Transmembrane protein 11 (TMEM11) in Sus scrofa

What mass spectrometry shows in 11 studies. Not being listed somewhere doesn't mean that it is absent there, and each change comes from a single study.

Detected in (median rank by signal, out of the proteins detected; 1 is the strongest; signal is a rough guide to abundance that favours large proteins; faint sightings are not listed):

pancreatic ductal organoids; #2200 of 8300 (1 study)
longissimus dorsi muscle; #1800 of 5100 (1 study)
liver; #2500 of 5600 (1 study)
caudate nucleus; #2600 of 5100 (1 study)
skeletal muscle; #2000 of 3000 (1 study)
lung; #2700 of 4600 (1 study)
pancreas; #3300 of 6500 (2 studies, 2500 to 4000)
cerebral cortex; #2800 of 4600 (1 study)
proximal colon; #2400 of 3500 (1 study)
pituitary gland; #3900 of 6400 (1 study)
lung; #3900 of 6100 (1 study)

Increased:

longissimus dorsi muscle of large-body Lijiang pigs | 6 months vs 0 months old, large-body Lijiang pigs | 1.6× (n=3)